**DNAH3, Dynein axonemal heavy chain 3, Sus scrofa [A0A5G2RAN3]**

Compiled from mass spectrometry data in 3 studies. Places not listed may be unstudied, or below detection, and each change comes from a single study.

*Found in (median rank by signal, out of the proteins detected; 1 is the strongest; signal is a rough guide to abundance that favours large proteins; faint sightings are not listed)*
peripheral blood mononuclear cells — #200 of 2800 (1 study)
sperm — #910 of 1700 (1 study)
sperm — #1100 of 1800 (1 study)